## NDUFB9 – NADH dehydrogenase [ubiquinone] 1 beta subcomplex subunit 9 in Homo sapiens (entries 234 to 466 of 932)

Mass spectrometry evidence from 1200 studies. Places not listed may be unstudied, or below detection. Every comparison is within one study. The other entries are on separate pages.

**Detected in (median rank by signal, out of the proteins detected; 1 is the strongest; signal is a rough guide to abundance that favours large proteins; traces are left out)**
  stratum corneum  rank 1300 of 3500 (1 study)
  intracellular in epithelial cells (Pseudomonas aeruginosa with Homo sapiens)  rank 1400 of 4200 (1 study)
  osteosarcoma cells  rank 1800 of 7100 (1 study)
  Ewing sarcoma cells  rank 1900 of 7300 (1 study)
  MFM223 and MDA-MB-231 cells  rank 1800 of 6900 (1 study)
  acute myeloid leukemia cells  rank 1400 of 4300 (1 study)
  Ramos cells  rank 1500 of 4500 (5 studies, 1200 to 2300)
  SW480 cells  rank 1800 of 6900 (7 studies, 1600 to 3200)
  luminal progenitor cells  rank 1700 of 5800 (1 study)
  paraganglioma  rank 1300 of 3500 (1 study)
  patient-derived tumoroids  rank 1800 of 6600 (1 study)
  CD34+ bone marrow cells  rank 1400 of 4100 (1 study)
  A431 cells  rank 1700 of 6200 (4 studies, 1200 to 2600)
  adipocytes  rank 1300 of 3700 (2 studies, 1200 to 1500)
  ascending colon  rank 1000 of 2300 (1 study)
  intervertebral disc (Homo sapiens with Mycobacterium tuberculosis)  rank 820 of 1400 (1 study)
  HepAD38 cells  rank 1500 of 4400 (1 study)
  ileum  rank 1300 of 3500 (1 study)
  TEX cells  rank 1800 of 6800 (1 study)
  pancreatic ductal adenocarcinoma xenograft (Homo sapiens with Mus musculus)  rank 1200 of 2800 (1 study)
  monocytes  rank 1300 of 3400 (2 studies, 1100 to 1500)
  HFF-1 cells  rank 1500 of 4700 (4 studies, 620 to 1900)
  trophectoderm stem cells  rank 1200 of 3000 (1 study)
  ovarian tumor  rank 1900 of 7300 (3 studies, 1400 to 2200)
  aortic smooth muscle cells  rank 1600 of 5300 (1 study)
  MCF-7 cells  rank 1500 of 4600 (26 studies, middle half 1200 to 2200)
  low-grade serous ovarian carcinoma cell lines  rank 1700 of 5500 (1 study)
  regulatory T cells  rank 1300 of 3100 (1 study)
  ABC-1 cells  rank 1300 of 3300 (1 study)
  H4 cells  rank 1600 of 5100 (1 study)
  breast tumor  rank 1600 of 4600 (5 studies, 870 to 2300)
  brown adipocytes  rank 1300 of 3100 (1 study)
  colon mucosa  rank 1400 of 3700 (4 studies, 970 to 1600)
  A549 cells  rank 1800 of 6400 (25 studies, middle half 1300 to 2600)
  SK-OV-3 cells  rank 1600 of 4800 (3 studies, 1200 to 1900)
  HBEC3-KT cells  rank 1600 of 4600 (1 study)
  SK-BR-3 cells  rank 1600 of 4500 (2 studies, 710 to 2400)
  myotubes  rank 1400 of 3700 (2 studies, 460 to 2400)
  HT-29 cells  rank 2000 of 7100 (6 studies, 320 to 2800)
  NCI-H2030 cells  rank 1700 of 5600 (2 studies, 1600 to 1900)
  conventional CD4+ T cells  rank 1300 of 3000 (1 study)
  embryonic stem cells  rank 2000 of 7100 (6 studies, 1000 to 5200)
  epidermal keratinocytes  rank 1400 of 3400 (2 studies, 610 to 2100)
  SK-MEL-28 cells  rank 2000 of 7000 (2 studies, 1400 to 2500)
  SK-HEP-1 cells  rank 1400 of 3600 (1 study)
  femoral artery  rank 1400 of 3600 (1 study)
  colon  rank 1600 of 4300 (9 studies, middle half 1200 to 2100)
  astrocytes (Homo sapiens with Human immunodeficiency virus 1 with Severe acute respiratory syndrome coronavirus 2)  rank 1800 of 5600 (1 study)
  cortical plate  rank 1200 of 2600 (1 study)
  bone marrow plasma cells  rank 1700 of 4900 (2 studies, 330 to 3000)
  pancreatic duct-like organoids  rank 1700 of 5200 (2 studies, 1200 to 2200)
  RT-112 cells  rank 1200 of 2600 (1 study)
  pancreas  rank 1400 of 3600 (6 studies, 770 to 1700)
  CD4+ CAR-T cells  rank 1700 of 5100 (1 study)
  B-ALL cells  rank 1000 of 1800 (1 study)
  MCF10A cells  rank 1400 of 3400 (9 studies, middle half 1100 to 1800)
  cardiac fibroblasts  rank 1400 of 3200 (2 studies)
  cerebral organoids  rank 1800 of 5400 (7 studies, 1100 to 2600)
  Calu-3 cells  rank 2100 of 7400 (2 studies, 1800 to 2300)
  HFE145 cells  rank 1200 of 2400 (1 study)
  thyroid gland  rank 1600 of 4100 (2 studies, 1500 to 1600)
  subcutaneous adipose tissue  rank 1700 of 4800 (2 studies, 1200 to 2200)
  RD cells  rank 2100 of 7700 (2 studies, 2100 to 2200)
  HEK293 cells  rank 2000 of 6400 (41 studies, middle half 1300 to 2300)
  astrocytes (Homo sapiens with Severe acute respiratory syndrome coronavirus 2)  rank 1800 of 5600 (1 study)
  SK-MEL-2 cells  rank 2000 of 6600 (1 study)
  T47D cells  rank 1500 of 3700 (6 studies, 510 to 3700)
  Huh1 cells  rank 1900 of 5900 (2 studies, 1500 to 2300)
  U-87 MG cells  rank 2100 of 7400 (3 studies, 1400 to 2800)
  lung microvascular endothelial cells  rank 1700 of 4600 (1 study)
  LM3 cells  rank 1800 of 5300 (1 study)
  adrenal gland  rank 2000 of 6300 (3 studies, 1800 to 3000)
  cultured cancer cells  rank 2300 of 8300 (1 study)
  germinal vesicle oocytes  rank 1900 of 6000 (1 study)
  iris  rank 1300 of 2800 (1 study)
  Ishikawa cells  rank 1800 of 5400 (2 studies)
  macrophages  rank 1500 of 3600 (2 studies, 980 to 2000)
  BJ-5ta cells  rank 2000 of 6400 (1 study)
  granulosa cells  rank 1600 of 4000 (4 studies, 1000 to 3900)
  CHLA-266 cells  rank 1300 of 2700 (1 study)
  PC-3 cells  rank 2000 of 6600 (8 studies, middle half 1500 to 3000)
  SUP-T1 cells  rank 1300 of 2700 (2 studies, 1000 to 1600)
  hepatic stellate cells  rank 2000 of 6400 (1 study)
  Purkinje cells  rank 1500 of 3400 (1 study)
  A549 cells (Homo sapiens with Influenza B virus)  rank 1800 of 5300 (1 study)
  SIG-M5 cells  rank 1900 of 5800 (1 study)
  HCT116 cells  rank 1800 of 5300 (31 studies, middle half 1500 to 2200)
  bone marrow mesenchymal stromal cells  rank 1700 of 4800 (2 studies, 1200 to 2300)
  NB1 cells  rank 2300 of 8300 (2 studies, 1400 to 3200)
  SH-SY5Y cells  rank 2200 of 7500 (13 studies, middle half 1500 to 2700)
  HT-1080 cells  rank 2100 of 6600 (4 studies, 740 to 4400)
  gingival fibroblasts (Homo sapiens with Human alphaherpesvirus 1)  rank 1800 of 5200 (1 study)
  Flp-In 293 cells  rank 2200 of 7700 (1 study)
  THP-1 cells  rank 1800 of 5100 (13 studies, middle half 1300 to 2400)
  stem cell-derived cardiomyocyte aggregates  rank 1600 of 4000 (1 study)
  spleen  rank 1400 of 3200 (1 study)
  esophagus  rank 1500 of 3400 (5 studies, 1200 to 2300)
  BeWo b30 cells  rank 1500 of 3400 (1 study)
  NUGC cells  rank 1200 of 2200 (1 study)
  KYSE-270 cells  rank 2300 of 8300 (1 study)
  liver metastasis  rank 2100 of 7000 (1 study)
  brain microvascular endothelial cells  rank 1800 of 4900 (5 studies, 1300 to 2200)
  H460 cells  rank 1800 of 4800 (2 studies, 1700 to 1800)
  HEK293T cells  rank 1900 of 5300 (37 studies, middle half 1200 to 2400)
  THP-1 macrophages  rank 1900 of 5500 (7 studies, 1700 to 4100)
  RD cells (Homo sapiens with Enterovirus A71)  rank 1300 of 2600 (1 study)
  medulloblastoma  rank 2300 of 7700 (2 studies, 2000 to 2500)
  293T cells (Homo sapiens with Severe acute respiratory syndrome coronavirus 2)  rank 2300 of 7600 (1 study)
  SW1463 cells  rank 2400 of 8600 (1 study)
  RH36 cells  rank 1700 of 4300 (1 study)
  induced neurons  rank 2000 of 5900 (5 studies, 960 to 3200)
  KARPAS-45 cells  rank 1500 of 3400 (1 study)
  skin fibroblasts  rank 1700 of 4400 (7 studies, 850 to 3100)
  HL-60 cells  rank 1900 of 5500 (4 studies, 850 to 3400)
  ReN-derived astrocytes  rank 1300 of 2300 (1 study)
  hepatocyte-like cells  rank 1500 of 3300 (1 study)
  HSMM-C3 cells  rank 1700 of 4100 (1 study)
  iPSC-derived macrophages  rank 1800 of 4500 (4 studies, 1400 to 2400)
  Calu-3 cells (Homo sapiens with Severe acute respiratory syndrome coronavirus 2)  rank 2300 of 7400 (4 studies, 790 to 4200)
  LX-2 cells  rank 2200 of 7300 (2 studies, 2000 to 2500)
  kidney tubules  rank 1900 of 5000 (1 study)
  TT cells  rank 2400 of 8100 (1 study)
  C3A cells  rank 1500 of 3400 (1 study)
  thyroid  rank 1100 of 1900 (1 study)
  SK-N-BE(2) cells (Homo sapiens with Human alphaherpesvirus 3)  rank 2000 of 5600 (1 study)
  HFF-1 cells (Homo sapiens with Human betaherpesvirus 5)  rank 1900 of 5100 (1 study)
  T24 cells  rank 2100 of 6400 (2 studies, 1800 to 2400)
  cortical organoids  rank 1800 of 4900 (4 studies, 1600 to 2800)
  lymph node  rank 1200 of 2000 (1 study)
  H441 cells  rank 2300 of 7700 (2 studies, 2100 to 2600)
  epithelial cells  rank 1400 of 2900 (1 study)
  2-cell embryo  rank 2100 of 6100 (1 study)
  AC16 cells  rank 2200 of 6500 (2 studies, 2000 to 2300)
  lung  rank 1800 of 4700 (7 studies, 1000 to 3100)
  EOL-1 cells  rank 2100 of 5900 (1 study)
  SUM159PT cells  rank 2000 of 5500 (3 studies, 1800 to 4900)
  pluripotent stem cells  rank 2000 of 5600 (1 study)
  KG-1 cells  rank 2100 of 6000 (1 study)
  HK-2 cells  rank 1800 of 4600 (2 studies, 860 to 2800)
  Caki-2 cells  rank 1500 of 3300 (1 study)
  meibomian gland carcinoma cells  rank 1700 of 3800 (1 study)
  pancreatic tumor epithelium  rank 1500 of 3200 (1 study)
  KCNR cells  rank 2500 of 8700 (1 study)
  trophectoderm-like cells  rank 2500 of 8600 (1 study)
  HSB-2 cells  rank 1600 of 3300 (1 study)
  Tig120 fibroblasts  rank 1600 of 3500 (1 study)
  UPMD2 cells  rank 1500 of 3200 (1 study)
  internal thoracic artery endothelial cells  rank 1500 of 3000 (1 study)
  SK-N-SH cells  rank 1600 of 3300 (1 study)
  U251 cells  rank 2000 of 5400 (3 studies, 940 to 3000)
  N/TERT-1 keratinocytes  rank 2300 of 6900 (1 study)
  pancreatic cancer cell lines  rank 1600 of 3500 (1 study)
  U2OS cells  rank 2000 of 5400 (15 studies, middle half 1600 to 2700)
  lung tumor  rank 1900 of 4700 (5 studies, 1100 to 4000)
  astrocytes  rank 1900 of 4800 (2 studies)
  LP-1 cells  rank 2500 of 8100 (1 study)
  P12-ICHIKAWA cells  rank 1600 of 3300 (1 study)
  iPS cells  rank 1800 of 4300 (3 studies, 1600 to 2100)
  MCF7-TR cells  rank 1600 of 3100 (1 study)
  medulloblastoma tumor  rank 2500 of 8300 (1 study)
  synovial membrane  rank 2300 of 7000 (1 study)
  ChiPS4 cells  rank 1700 of 3900 (1 study)
  intestinal epithelial cell monolayers  rank 2100 of 5500 (1 study)
  bone marrow  rank 1700 of 3800 (2 studies, 1100 to 2400)
  nasal mucosa  rank 1800 of 4000 (1 study)
  bone marrow stromal stem cells  rank 1700 of 3700 (1 study)
  KGN cells  rank 1800 of 4100 (3 studies, 1500 to 2000)
  mature monocyte-derived dendritic cells  rank 1700 of 3800 (1 study)
  NCI-H23 cells  rank 2200 of 6100 (2 studies, 2100 to 2400)
  NB4 cells  rank 2000 of 4900 (2 studies, 1400 to 2600)
  MDA-MB-415 cells  rank 1800 of 4000 (1 study)
  trophoblast stem cells  rank 2100 of 5200 (2 studies, 1700 to 2400)
  GP2d cells  rank 2200 of 6200 (1 study)
  HAP1 cells  rank 2400 of 7100 (10 studies, middle half 1700 to 2800)
  dentate gyrus  rank 2000 of 4900 (1 study)
  293T cells  rank 2100 of 5400 (2 studies, 2000 to 2200)
  A549 cells (Homo sapiens with Human adenovirus C serotype 5)  rank 2200 of 5600 (1 study)
  K562 cells  rank 2200 of 6000 (20 studies, middle half 1700 to 2800)
  dermal lymphatic endothelial cells  rank 2000 of 4600 (1 study)
  monocyte-derived mature dendritic cells  rank 1800 of 3900 (1 study)
  MNT-1 cells  rank 2200 of 5800 (2 studies, 2100 to 2300)
  umbilical cord blood  rank 1400 of 2200 (1 study)
  brainstem organoids  rank 1600 of 3000 (1 study)
  iPSC-derived cardiomyocyte differentiation culture  rank 1900 of 4400 (1 study)
  olfactory bulb  rank 1600 of 3000 (2 studies, 1000 to 2200)
  chronic lymphocytic leukemia cells  rank 1800 of 3800 (3 studies, 1500 to 1900)
  exocrine pancreas parenchyma  rank 2200 of 5900 (1 study)
  bronchial epithelial cells  rank 2000 of 4600 (2 studies, 1300 to 2600)
  IMR-90 cells  rank 2500 of 7500 (1 study)
  monocyte-derived mature dendritic cells (Homo sapiens with Human alphaherpesvirus 1)  rank 1800 of 3900 (1 study)
  RKO cells  rank 2300 of 6500 (6 studies, 2000 to 4100)
  HFF-1 cells (Homo sapiens with Monkeypox virus)  rank 1600 of 3000 (1 study)
  kidney organoids  rank 1800 of 3800 (2 studies, 1700 to 2000)
  AGS cells  rank 2100 of 5300 (3 studies, 1700 to 3400)
  pelvis  rank 2200 of 5400 (1 study)
  H226 cells  rank 1700 of 3100 (1 study)
  monocytes (Homo sapiens with Zika virus)  rank 1600 of 2800 (1 study)
  HUVEC-CS cells  rank 2300 of 5900 (1 study)
  visceral adipose tissue  rank 1400 of 2300 (1 study)
  OCI-AML5 cells  rank 2300 of 5900 (1 study)
  pancreatic tumor  rank 2100 of 5100 (4 studies, 1400 to 3200)
  keratinocytes  rank 1900 of 4100 (6 studies, 1100 to 2400)
  A549 cells (Homo sapiens with Severe acute respiratory syndrome coronavirus 2)  rank 2000 of 4500 (3 studies, 1400 to 3000)
  HPAF-II cells  rank 1700 of 3400 (2 studies, 880 to 2600)
  urinary bladder  rank 2000 of 4600 (1 study)
  OVCAR-8 cells  rank 2400 of 6300 (2 studies, 940 to 3800)
  C-28/I2 cells  rank 1800 of 3800 (1 study)
  gastric cancer cell lines  rank 2600 of 7500 (1 study)
  OECM-1 cells  rank 2500 of 6700 (1 study)
  A549-hACE2 cells  rank 2500 of 6700 (1 study)
  neural progenitor cells  rank 2600 of 7300 (3 studies, 1400 to 2900)
  RPE1 cells  rank 2000 of 4600 (3 studies, 1200 to 2500)
  podocytes  rank 1500 of 2400 (1 study)
  PL-21 cells  rank 2300 of 5700 (1 study)
  KM12 cells  rank 2200 of 5500 (2 studies, 2000 to 2500)
  2102Ep cells  rank 1700 of 3200 (1 study)
  epidermis of skin equivalent  rank 1800 of 3700 (1 study)
  ventricular zone  rank 1500 of 2600 (1 study)
  mature monocyte-derived dendritic cells (Homo sapiens with human herpesvirus 1)  rank 1900 of 3800 (1 study)
  thymus  rank 1700 of 3100 (1 study)
  monocyte-derived mature dendritic cells (Homo sapiens with Human alphaherpesvirus 2)  rank 1900 of 3900 (1 study)
  HCCLM3 cells  rank 2300 of 5800 (1 study)
  articular chondrocytes  rank 2600 of 7200 (1 study)
  LUHMES cells  rank 2100 of 4700 (2 studies, 2000 to 2200)
  RPTEC/TERT1 cells  rank 1900 of 4000 (1 study)
  skull  rank 2200 of 5100 (1 study)
  HEK293A cells  rank 2000 of 4400 (1 study)
  oral squamous cell carcinoma  rank 2100 of 4600 (1 study)
  T cells  rank 1900 of 3900 (6 studies, 980 to 2000)
  MEL202 R625G-DEG cells  rank 2800 of 7900 (1 study)
  CCRF-CEM cells  rank 1900 of 3600 (1 study)
  OCI-AML2 cells  rank 2200 of 5200 (2 studies, 1900 to 2600)
  SD-1 cells  rank 2300 of 5700 (1 study)